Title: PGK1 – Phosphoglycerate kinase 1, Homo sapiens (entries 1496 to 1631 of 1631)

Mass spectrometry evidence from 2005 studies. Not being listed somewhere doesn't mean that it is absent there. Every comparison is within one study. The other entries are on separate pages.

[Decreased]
• day 11 of differentiation vs day 0 iPSCs — human Ff-I01 iPSCs differentiated into hepatocyte-like cells in 2D culture — 2.2-fold (n=3)
• day 13 of differentiation vs day 0 iPSCs — human Ff-I01 iPSCs differentiated into hepatocyte-like cells in 2D culture — 1.9-fold (n=3)
• day 17 of differentiation vs day 0 iPSCs — human Ff-I01 iPSCs differentiated into hepatocyte-like cells in 2D culture — 2.7-fold (n=2)
• imatinib-resistant ImR vs parental K562, both drug-free — human K562 chronic myeloid leukemia cells and their imatinib-resistant derivative ImR — 1.4-fold (n=4)
• apalutamide-resistant vs parental — human LNCaP prostate cancer cells grown as 3D organoids in matrix — 2.1-fold (n=4)
• baicalein vs control, both stimulated with TGF-β1 — human MRC-5 lung fibroblast cells — 1.7-fold (n=3)
• crenolanib vs PDGFB — conditioned medium of human pancreatic stellate cells — 2.4-fold (n=3)
• 5 uM brequinar (24 h) vs DMSO — human PaTu-8902 pancreatic cancer cells — 1.3-fold (n=3)
• 500 nM brequinar (7 days) vs DMSO — human PaTu-8902 pancreatic cancer cells — 1.4-fold (n=3)
• blood frozen at -80 °C for 21 days vs fresh, ghosts — hemoglobin-depleted erythrocyte ghosts from human donor blood — 9-fold (n=3)
• blood frozen at -80 °C for 21 days vs fresh, extruded vesicles — erythrocyte membrane vesicles extruded from ghosts of human donor erythrocytes — 12-fold (n=3)
• day 18 vs day 0 of neuronal induction, 3D culture — human ReNcell neural stem cells differentiated into neurons — 1.5-fold (n=2)
• enlarged cells vs contact-inhibited cells, both in palbociclib for 6 days — human RPE1 cells arrested in G1 with palbociclib — 1.4-fold (n=3)
• 2 days after wounding vs 1 day after wounding — full-thickness skin biopsies from leg wounds of healthy older adults — 1.3-fold (n=14)
• abrocitinib 4 weeks vs before treatment, lesional skin — skin tape strips from adults with moderate-to-severe atopic dermatitis, abrocitinib arm — 2.8-fold (n=11)
• 40 nM bis-HTE-dd-cGAMP for 18 h vs untreated — human THP-1 monocytic cells — 1.5-fold (n=4)
• U266 EVs vs MM.1s EVs — extracellular vesicles from human U266 multiple myeloma cells vs extracellular vesicles from human MM.1s multiple myeloma cells — 1.5-fold (n=3)
• TBXT-inhibiting DARPin D4 vs control DARPin E3_5, both with non-targeting sgRNA — human UM-Chor1 chordoma cells expressing Cas9 — 1.6-fold (n=3)
• stage T2-T3 grade 3 vs stage Ta grade 1 tumours — urothelial bladder cancer tissue from patients — 1.7-fold (n=6)

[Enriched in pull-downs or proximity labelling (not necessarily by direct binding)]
• FLAG-AK2 pull-down vs empty vector pull-down, both SDA crosslinked in cells — anti-FLAG pull-downs from human 293 cells transfected with FLAG-AK2 vs anti-FLAG pull-downs from human 293 cells transfected with empty vector — 2.7-fold (n=3)
• HA-SARS-CoV-2 ORF3 pull-down vs control pull-down — anti-HA pull-downs from human A549 cells expressing HA-tagged viral proteins — 6.5-fold (n=4)
• NCAP-GFP-His pull-down vs GFP-His alone, both untreated — anti-His pull-downs from human A549 lung carcinoma cells transfected with GFP-His-tagged constructs — quantified only in NCAP, untreated (n=3)
• TMEM98-BirA* pull-down vs BirA* alone — streptavidin pull-downs of biotinylated proteins from human ARPE-19 cells stably expressing BirA* fusions — 2.6-fold (n=3)
• nanoparticle set A enrichment vs no nanoparticles — human cerebrospinal fluid peptides in the flow-through of mixed-mode anion exchange glycopeptide enrichment — 8.7-fold (n=2)
• nanoparticle set B enrichment vs no nanoparticles — human cerebrospinal fluid peptides in the flow-through of mixed-mode anion exchange glycopeptide enrichment — 4.3-fold (n=2)
• TCL1A antibody pull-down vs IgG isotype control — immunoprecipitates from human chronic lymphocytic leukemia cells vs immunoprecipitates from human B-cell lysates — 5.5-fold (n=3)
• extracellular vesicles vs conditioned medium — extracellular vesicles from primary human dermal fibroblasts cultured in serum-free medium vs conditioned medium of primary human dermal fibroblasts cultured in serum-free medium — 3.9-fold (n=3)
• IQGAP3 promoter region 1 DNA pull-down vs control pull-down — biotinylated DNA pull-downs from nuclear extracts of human glioblastoma stem cells — quantified only in promoter region 1 (n=2)
• PP1alpha pull-down vs GFP alone — Strep-Tactin pull-downs from human HEK293 Flp-In T-REx cells stably expressing Strep-HA tagged bait proteins — 6.7-fold (n=3)
• 10 µM P4:30 probe vs DMSO without probe — streptavidin pull-downs of probe-labeled proteins from HEK293 cell lysate — 2.9-fold (n=4, technical repeats)
• Ap3A photoaffinity probe with UV vs beads only — streptavidin pull-downs from human HEK293T cell lysate — 170-fold (n=3)
• Ap3A photoaffinity probe vs control compound con-1 — streptavidin pull-downs from human HEK293T cell lysate — 20-fold (n=3)
• Ap3A photoaffinity probe with UV vs without UV — streptavidin pull-downs from human HEK293T cell lysate — 12-fold (n=3)
• TMEM192-3xHA vs TMEM192-2xFLAG IP, in parental cells — lysosome immunoprecipitations from human 293T cells expressing tagged TMEM192 — 5.6-fold (n=4)
• TMEM192-3xHA vs TMEM192-2xFLAG IP, in TECPR2 mutant cells — lysosome immunoprecipitations from human 293T cells expressing tagged TMEM192 — 4.8-fold (n=4)
• AIFM1-HA pull-down vs mock — anti-HA pull-downs from human HEK293T AIFM1 knockout cells — 2.9-fold (n=4)
• His-VHHp62 pull-down vs beads without VHHp62 — anti-His magnetic bead pull-downs from lysates of human Huh7 cells — 3.5-fold (n=3)
• AATF pull-down vs normal IgG control — anti-AATF immunoprecipitates from human KMS-27 multiple myeloma cells vs anti-IgG immunoprecipitates from human KMS-27 multiple myeloma cells — quantified only in AATF IP (n=4)
• 3D spheroids (tumor-initiating cell enriched) vs 2D culture — human L3.6pl pancreatic cancer cells — 1.5-fold (n=2)
• 3D spheroids (tumor-initiating cell enriched) vs 2D culture — human L3.6sl pancreatic cancer cells — 1.5-fold (n=2)
• ISG15 pull-down in wild-type vs ISG15 knockout cells — anti-ISG15 immunoprecipitates from human MDA-MB-231 breast cancer cells — 20-fold (n=2)
• ISG15 pull-down in wild-type vs UBE2L6 (UBC8) knockout cells — anti-ISG15 immunoprecipitates from human MDA-MB-231 breast cancer cells — 10-fold (n=2)
• TLR7 probe vs IgG control — streptavidin pull-downs of cell-surface proximity-labelled human MEL562 melanoma cells — 28-fold (n=3)
• galectin-9 IP vs isotype IgG IP — anti-galectin-9 immunoprecipitates from human monocyte-derived dendritic cells vs anti-IgG isotype control immunoprecipitates from human monocyte-derived dendritic cells — quantified only in Gal9 IP (n=3)
• IFNAR1-TurboID vs Lyn11-GFP-TurboID, both with IFN-α2 for 60 min — streptavidin pull-downs of biotinylated proteins from human MRC-5/hTERT lung fibroblasts expressing TurboID fusions — quantified only in IFNAR1 60 min (n=3)
• STAT1-TurboID vs TurboID-GFP, no IFN-α2 — streptavidin pull-downs of biotinylated proteins from human MRC-5/hTERT lung fibroblasts expressing TurboID fusions — quantified only in STAT1 0 min (n=3)
• BirA*-KRasG12V pull-down vs BirA* alone, cells on plastic dishes — streptavidin pull-downs from a human pancreatic cell line (KP4, Suit-2 or h6c7) expressing BirA* constructs — 2.1-fold (n=3)
• surface biotinylation pull-down vs non-biotinylated control — KMT2A-rearranged B-cell precursor acute lymphoblastic leukemia patient-derived xenograft cells isolated from spleens of NSG mice — 4.8-fold (n=11)
• GFP-LEO1 pull-down vs blocked beads, untreated cells — GFP-Trap pull-downs from human RPE1-hTERT cells expressing GFP-LEO1 — 2.2-fold (n=4)
• YFP-PML pull-down vs wild-type control pull-down, both untreated — anti-GFP nanobody pull-downs from nuclear extracts of human U2OS cells — quantified only in YFP-PML untreated (n=4)
• YFP-PML pull-down vs wild-type control pull-down, both treated with 1 uM arsenic for 2 h — anti-GFP nanobody pull-downs from nuclear extracts of human U2OS cells — 2.9-fold (n=4)
• biotin-labelled surface pull-down vs no-biotin control — surface-biotinylated proteins from human U-87 MG glioblastoma cells — quantified only in U87 biotin (n=3)

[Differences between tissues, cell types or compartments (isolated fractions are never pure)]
• embryonal carcinoma cells vs foreskin fibroblasts — Homo sapiens — 1.7-fold higher (n=3)
• adipocyte-fraction EVs vs stromal vascular fraction EVs — Homo sapiens extracellular vesicles — 2.9-fold lower (n=11)
• heparin cation exchange peak vs protein extract — guanidine-HCl extracts of thoracic aortic aneurysm tissue from patients — 1.8-fold higher (n=4)
• EV-rich SEC fraction vs bulk protein SEC fraction — Homo sapiens ascites — 16-fold higher (n=12)
• density fraction 4 (endo-lysosomal-enriched EVs) vs fraction 1 (plasma membrane-enriched EVs) — extracellular vesicles isolated by density gradient from postmortem brain tissue of individuals with Alzheimer's disease — 2.2-fold lower (n=8)
• density fraction 7 (mitochondria-enriched EVs) vs fraction 4 (endo-lysosomal-enriched EVs) — extracellular vesicles isolated by density gradient from postmortem brain tissue of individuals with Alzheimer's disease — 1.9-fold lower (n=8)
• density fraction 8 vs fraction 1 — extracellular vesicles isolated by density gradient from postmortem brain tissue of individuals with Alzheimer's disease — 3.3-fold lower (n=5)
• CAF secretome vs colorectal cancer cell secretome — Homo sapiens culture medium — 1.5-fold lower (n=9)
• nucleus vs cytosol, resting cells — Homo sapiens CD4+ T cells — 6.9-fold lower (n=3)
• membrane/organelle fraction vs cytosol, resting cells — Homo sapiens CD4+ T cells — 4.3-fold lower (n=3)
• isolated cerebral vessels vs bulk cortical tissue — cortical brain tissue of healthy adult humans — 12-fold lower (n=4)
• nucleus vs cytoplasm in mock-infected cells — Homo sapiens cultured cells — 4.6-fold lower (n=4)
• dermal interstitial fluid vs blood plasma — Homo sapiens — 7.8-fold higher (n=5)
• supermeres vs extracellular vesicle pellet, 2D culture — conditioned medium of human DiFi colorectal cancer cells — 2.2-fold higher (n=3)
• heavy EVs vs small EVs — conditioned medium of human DiFi colorectal cancer cells grown in a 3D hollow-fiber bioreactor — 3.7-fold lower (n=4)
• non-vesicular fraction vs small EVs — conditioned medium of human DiFi colorectal cancer cells grown in a 3D hollow-fiber bioreactor — quantified only in Small EVs (n=4)
• embryonic stem cells vs foreskin fibroblasts — Homo sapiens — 1.7-fold higher (n=3)
• fibroblasts vs embryonic stem cells — Homo sapiens — 1.6-fold lower (n=3)
• fibroblastic foci vs IPF alveoli — laser-capture microdissected formalin-fixed lung tissue from humans — 1.6-fold higher (n=12)
• nuclear vs cytoplasmic fraction, mock-infected — Homo sapiens foreskin fibroblasts — 12-fold lower (n=3)
• red HAVOC partition vs bulk section — FFPE IDH-wild-type glioblastoma tissue sections — 1.5-fold lower (n=3)
• yellow vs red HAVOC partition — FFPE IDH-wild-type glioblastoma tissue sections — 1.9-fold higher (n=3)
• HBMEC/ciB vs hCMEC/D3 plasma membrane — Homo sapiens plasma membrane — 1.7-fold higher (n=3)
• nuclear fraction vs cytoplasmic fraction — Homo sapiens HEK293F cells — 13-fold lower (n=4)
• microsomes vs cell lysate — human HEK293T cells expressing cleavable epitope-tagged REEP5 — 1.3-fold lower (n=3)
• HT-29 cells vs iPSCs — Homo sapiens — 2.4-fold higher (n=3)
• Huh-7 Lunet hepatoma cells vs HEK293 cells — Homo sapiens — 2.1-fold lower (n=4)
• hiPS cells vs HEK293 cells, both carrying inducible KRAB-dCas9 — Homo sapiens — 1.9-fold higher (n=3)
• neurites vs somata, wild-type ZNF804A — Homo sapiens iPSC-derived cortical neurons — 1.6-fold higher (n=5)
• MCF-7 vs HEK293 cells — Homo sapiens — 1.6-fold higher (n=3)
• MDA-MB-231 exosomes vs MCF7 exosomes — Homo sapiens extracellular vesicles — 2.3-fold higher (n=4)
• MDA-MB-453 exosomes vs MCF7 exosomes — Homo sapiens extracellular vesicles — 2.2-fold higher (n=4)
• extracellular vesicle fraction vs soluble factor fraction — serum-free conditioned medium of human MRC5 lung fibroblasts — 3.1-fold lower (n=5)
• nucleus vs whole cell input — human neural stem cells — 2.6-fold lower (n=4)
• nucleus vs cytosol — human neural stem cells — 3.1-fold lower (n=4)
• PC3 vs 22RV1 cells, both vehicle controls in full medium — Homo sapiens — 2.1-fold higher (n=2)
• type II vs type I fibers, before training — Homo sapiens skeletal muscle — 2.4-fold higher (n=12)
• type II vs type I fibers, before training — Homo sapiens skeletal muscle — 2-fold higher (n=12)
• fast-twitch vs slow-twitch fibers, before training — Homo sapiens skeletal muscle fibers — 2.4-fold higher (n=5)
• small extracellular vesicles vs cell lysate — human SW480 colorectal cancer cells — 1.7-fold higher (n=3)
• large extracellular vesicles vs cell lysate — human SW480 colorectal cancer cells — 2.2-fold higher (n=3)
• small membrane-bound remnants vs cell lysate — human SW480 colorectal cancer cells — 2.1-fold higher (n=3)
• small extracellular vesicles vs cell lysate — human SW620 colorectal cancer cells — 2.8-fold higher (n=3)
• large extracellular vesicles vs cell lysate — human SW620 colorectal cancer cells — 3.6-fold higher (n=3)
• small membrane-bound remnants vs cell lysate — human SW620 colorectal cancer cells — 2.9-fold higher (n=3)
• synovial fluid vs blood plasma — Homo sapiens — 2.9-fold higher (n=9)
• extruded nanovesicles vs whole cell lysate — Homo sapiens trophectoderm stem cells — 7.4-fold lower (n=5)
• type 2 vs type 1 fibres, before training — Homo sapiens — 1.9-fold higher (n=4)
• purified myelin vs white matter homogenate — Homo sapiens white matter — 8.1-fold lower (n=2)

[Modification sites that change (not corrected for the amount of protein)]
• K11 acetylation (P00558): HDAC2 knockout with catalytically inactive HDAC2 vs wild type — human HAP1 cells — 2.3-fold lower (n=3)
• K11 acetylation (P00558): HDAC3 knockout with catalytically inactive HDAC3 vs wild type — human HAP1 cells — 1.8-fold lower (n=3)
• K146 acetylation (P00558): HDAC2 knockout with catalytically inactive HDAC2 vs wild type — human HAP1 cells — 1.9-fold lower (n=3)
• K146 ubiquitylation (GlyGly on lysine) (P00558): atrial fibrillation vs sinus rhythm — left atrial appendage tissue of patients undergoing cardiac valve surgery — 1.6-fold lower (n=3)
• K191 acetylation (P00558): HDAC2 knockout with catalytically inactive HDAC2 vs wild type — human HAP1 cells — 2.2-fold lower (n=3)
• K191 acetylation (P00558): HDAC3 knockout with catalytically inactive HDAC3 vs wild type — human HAP1 cells — 1.9-fold lower (n=3)
• K216 ubiquitylation (GlyGly on lysine) (P00558): atrial fibrillation vs sinus rhythm — left atrial appendage tissue of patients undergoing cardiac valve surgery — 1.5-fold higher (n=3)
• K220 acetylation (P00558): HDAC2 knockout with catalytically inactive HDAC2 vs wild type — human HAP1 cells — 2.1-fold lower (n=3)
• K220 acetylation (P00558): HDAC3 knockout with catalytically inactive HDAC3 vs wild type — human HAP1 cells — 1.8-fold lower (n=3)
• K272 acetylation (P00558): HDAC2 knockout with catalytically inactive HDAC2 vs wild type — human HAP1 cells — 2-fold lower (n=3)
• K272 acetylation (P00558): HDAC3 knockout with catalytically inactive HDAC3 vs wild type — human HAP1 cells — 1.9-fold lower (n=3)
• K275 acetylation (P00558): HDAC2 knockout with catalytically inactive HDAC2 vs wild type — human HAP1 cells — 2.2-fold lower (n=3)
• K275 acetylation (P00558): HDAC3 knockout with catalytically inactive HDAC3 vs wild type — human HAP1 cells — 2-fold lower (n=3)
• K275 acetylation (P00558): KANSL2 overexpression vs empty-vector control — human NCI-H929 multiple myeloma cells — 1.5-fold lower (n=4)
• K291 acetylation (P00558): HDAC3 knockout with catalytically inactive HDAC3 vs wild type — human HAP1 cells — 1.6-fold lower (n=3)
• K322 acetylation (P00558): HDAC2 knockout with catalytically inactive HDAC2 vs wild type — human HAP1 cells — 1.8-fold lower (n=3)
• K323 acetylation (P00558): HDAC2 knockout with catalytically inactive HDAC2 vs wild type — human HAP1 cells — 1.7-fold lower (n=3)
• K48 acetylation (P00558): HDAC2 knockout with catalytically inactive HDAC2 vs wild type — human HAP1 cells — 1.8-fold lower (n=3)
• K6 acetylation (P00558): HDAC2 knockout with catalytically inactive HDAC2 vs wild type — human HAP1 cells — 1.5-fold lower (n=3)
• K6 acetylation (P00558): HDAC3 knockout with catalytically inactive HDAC3 vs wild type — human HAP1 cells — 1.5-fold lower (n=3)
• K6 ubiquitylation (GlyGly on lysine) (P00558): atrial fibrillation vs sinus rhythm — left atrial appendage tissue of patients undergoing cardiac valve surgery — 2.3-fold higher (n=3)
• S203 phosphorylation (P00558): hypoxia and glucose deprivation vs normoxia and glucose-replete — human 5637 bladder cancer cells — 2.2-fold higher (n=3)
• S203 phosphorylation (P00558): MRTX1257 (72 h) vs DMSO — human NCI-H358 lung cancer cells — 1.4-fold lower (n=4)
• S203 phosphorylation (P00558): calcium ionophore-derived EVs (30 min) vs PBS — human HMEC-1 microvascular endothelial cells — 1.6-fold lower (n=3)
• S203 phosphorylation (P00558): activation for 6 h vs unstimulated — human Jurkat T cells — 1.7-fold lower (n=3)
• S203 phosphorylation (P00558): 2 µM rosiglitazone vs solvent control — differentiated human SGBS adipocytes at day 12 — 2.3-fold higher (n=4)
• S203 phosphorylation (P00558): differentiated adipocytes (solvent) vs preadipocytes — differentiated human SGBS adipocytes at day 12 vs human SGBS preadipocytes — 4.3-fold lower (n=4)
• S399 phosphorylation (P00558): 10% serum (10 min) vs untreated — human BT-474 cells — 10-fold lower (n=4)
• S415 phosphorylation (P00558): 10% serum (10 min) vs untreated — human HepG2 cells — 29-fold lower (n=4)
• Y196 tyrosine phosphorylation (P00558): 3-IB-PP1 (15 min) vs DMSO — human TMD8 B-cell lymphoma cells expressing analog-sensitive CSK-T266G — 1.6-fold lower (n=2)
• Y76 phosphorylation (P00558): advanced heart failure vs non-failing control — left ventricle myocardium of adult humans — 1.8-fold lower (n=8)
• Y76 phosphorylation (P00558): 10% serum (10 min) vs untreated — human ML-1 cells — 18-fold higher (n=4)
• Y76 phosphotyrosine (P00558): BTK L528W vs wild-type BTK, both DMSO-treated — human TMD8 lymphoma cells expressing BTK — 1.5-fold higher (n=2)
• Y76 phosphotyrosine (P00558): pirtobrutinib vs DMSO in wild-type BTK cells — human TMD8 lymphoma cells expressing BTK — 2.6-fold higher (n=2)
• Y76 phosphotyrosine (P00558): pirtobrutinib vs DMSO in BTK L528W cells — human TMD8 lymphoma cells expressing BTK — 1.6-fold higher (n=3)